== CHLRE_01g054500v5 (NAD(P) transhydrogenase, mitochondrial) in Chlamydomonas reinhardtii ==

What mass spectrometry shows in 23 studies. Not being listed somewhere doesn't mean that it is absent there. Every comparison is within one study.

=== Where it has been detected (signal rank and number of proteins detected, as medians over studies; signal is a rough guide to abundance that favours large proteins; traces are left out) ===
cultured cells | #320 of 2600 (19 studies, middle half 190 to 460)

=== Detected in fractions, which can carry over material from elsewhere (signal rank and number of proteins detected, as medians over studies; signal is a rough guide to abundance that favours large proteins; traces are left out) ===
cultured cells, thylakoid membranes | #26 of 1300 (1 study)
cultured cells, thylakoids | #38 of 2200 (1 study)
cultured cells, mitochondria | #64 of 600 (1 study)
cultured cells, lipid droplets | #72 of 390 (1 study)
thylakoids, BN-PAGE gel region | #100 of 820 (1 study)
cultured cells, membranes | #170 of 1800 (1 study)

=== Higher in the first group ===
very low CO2 (24 h) vs high CO2, in wild type — Chlamydomonas reinhardtii CC-4349 cells grown photoautotrophically — 1.8-fold (n=6)